**LOC101839655, Cytochrome c oxidase subunit 4 in Mesocricetus auratus [A0A1U8BYF8]**

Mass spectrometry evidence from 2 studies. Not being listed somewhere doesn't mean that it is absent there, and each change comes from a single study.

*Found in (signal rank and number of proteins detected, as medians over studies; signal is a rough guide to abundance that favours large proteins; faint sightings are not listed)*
- inferior colliculus | no. 110 of 5000 (1 study)
- BHK-21 cells | no. 240 of 7000 (1 study)

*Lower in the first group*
- hamster BHK-21 fibroblast cells; 4 °C cold exposure vs 37 °C: 1.4-fold (n=4)